## MAVS, CARD_2 domain-containing protein in Gallus gallus [A0A3Q3ANE2]

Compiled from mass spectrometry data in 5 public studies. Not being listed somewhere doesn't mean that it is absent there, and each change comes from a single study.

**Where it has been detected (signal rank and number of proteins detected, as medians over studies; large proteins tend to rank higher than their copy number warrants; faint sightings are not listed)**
  liver | rank 2800 of 5300 (1 study)
  brain | rank 3600 of 6300 (1 study)
  bursa of Fabricius (Gallus gallus with Reticuloendotheliosis virus) | rank 3700 of 5600 (1 study)
  midbrain | rank 3900 of 5800 (1 study)

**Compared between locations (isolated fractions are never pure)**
  migrasomes (collagen) vs cell body — Gallus gallus embryo cells — 1.9× lower (n=3)
  migrasomes (trypsin) vs cell body — Gallus gallus embryo cells — 2.2× lower (n=2)